Title: Cytochrome OXidase assembly protein (cox-17), Caenorhabditis elegans [Q9TZ68]

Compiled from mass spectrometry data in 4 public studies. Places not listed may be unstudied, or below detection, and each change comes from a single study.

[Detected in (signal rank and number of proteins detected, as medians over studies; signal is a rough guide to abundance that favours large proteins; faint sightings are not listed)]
- whole body: rank 1500 of 4900 (2 studies, 960 to 2000)
- whole animal: rank 2200 of 4300 (1 study)
- whole organism: rank 2800 of 4500 (1 study)

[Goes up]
- daf-2(e1370) vs wild type, both at day 15 of adulthood — whole adult C. elegans worms — 1.7-fold (n=4)

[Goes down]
- day 15 vs day 1 of adulthood, wild type — whole adult C. elegans worms — 1.7-fold (n=4)